**Chlamydomonas reinhardtii TBA1 – Translation factor for chloroplast psbA mRNA___(1 of 1) K00207 - dihydropyrimidine dehydrogenase (NADP+) (DPYD) [CHLRE_13g578750v5]**

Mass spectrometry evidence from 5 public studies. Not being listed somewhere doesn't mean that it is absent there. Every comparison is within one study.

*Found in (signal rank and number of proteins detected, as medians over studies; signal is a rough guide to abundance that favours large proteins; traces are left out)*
- cultured cells — #1200 of 2800 (5 studies, 490 to 1200)

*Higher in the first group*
- high light for 24 h vs normal light — Chlamydomonas reinhardtii cells grown photoautotrophically in TP medium (strains CC-124, CC-125 and CC-4375 IFT46::YFP) — 1.6x (n=12)

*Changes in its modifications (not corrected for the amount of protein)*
- S416 phosphorylation (CHLRE_13g578750v5): high light for 24 h vs normal light — Chlamydomonas reinhardtii cells grown photoautotrophically in TP medium (strains CC-124, CC-125 and CC-4375 IFT46::YFP) — 2.8x higher (n=12)